# Serum small molecules of male Swiss Webster mice mono-colonized with Anaerostipes sp.

Germ-free adult male Swiss Webster mice were given a single human gut bacterium, Anaerostipes sp., by oral gavage and kept on standard chow for nine days before serum was collected. Anaerostipes is an anaerobic Firmicute known as a butyrate producer. Metabolites were identified by matching retention time and mass to a library of authentic standards on reversed-phase chromatography in positive ion mode.

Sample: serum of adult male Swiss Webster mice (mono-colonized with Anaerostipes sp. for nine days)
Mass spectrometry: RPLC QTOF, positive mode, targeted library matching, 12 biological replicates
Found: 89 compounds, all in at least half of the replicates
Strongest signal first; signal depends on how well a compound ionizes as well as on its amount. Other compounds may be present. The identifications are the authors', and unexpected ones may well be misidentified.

Leucine or Norleucine; Phenylalanine; Tryptophan; Choline; 5-Aminopentanoic acid or Valine; Tyrosine; Methionine; Acetylcarnitine; Creatine; Proline; Azelaic acid; 4-Hydroxyproline or 5-Aminolevulinic acid; Betaine; Carnitine; CAR 3:0; Suberic acid; Glutamine; Glycerophosphocholine; Deoxycarnitine; 1,6-Anhydroglucose; Trigonelline; Arginine.
Homovanillic acid; Taurine; Sphinganine; Pyroglutamic acid; Alanine or Beta-Alanine or Sarcosine; Lysine; Citrulline; Hexose phosphate; Pipecolic acid; 5-Hydroxymethyl-2-furancarboxylic acid; Creatinine; Adipic acid; 3-Hydroxypropionic acid; 2-Aminoethylphosphonic acid; Phenylacetic acid; Isovalerylglycine; Ornithine; Spermidine; N-Acetylphenylalanine; 2,6-Dimethoxybenzoic acid; Hexanoylglycine; Homocysteine.
Allantoin; 4-Methylcatechol; N-Acetylleucine; 1-Aminocyclopropane-1-carboxylic acid; Corticosterone or Reichstein's substance S; Urocanic acid; N-Acetyltryptophan; Sebacic acid; CAR 12:0; Cytosine; Indolelactic acid; 4-Guanidinobutanoic acid; 3-Methylhistamine; 3-Methylcatechol; Citric acid; Putrescine; N-Acetyllysine; Hydroquinone; Trimethylamine N-oxide; N6,N6,N6-Trimethyllysine; 5-Hydroxyindoleacetic acid; CAR 10:0.
Serine; Cytidine; 1,5,6,7-Tetrahydro-4H-indol-4-one; Selenomethionine; Homocitrulline; Histidine; 5-Hydroxytryptophan; Hippuric acid; 3,5-Dimethoxyphenol; Phosphocholine; gamma-Caprolactone; S-Adenosylhomocysteine; Methyladipic acid or Pimelic acid; Caffeic acid; Rhamnose or Fucose; N-Acetylglutamic acid; Thyroxine; Xanthosine; N-Acetylglutamine; N-Acetylneuraminic acid; Ophthalmic acid; 4-Hydroxyphenylglycine.
Disaccharide.

Free amino acids lead the serum list, led by leucine (or its isomer norleucine), phenylalanine and tryptophan, with choline, acetylcarnitine, creatine and betaine also prominent. The 12 replicates exceed the 3–8 mice used per group, so some are repeat measurements from the same animals.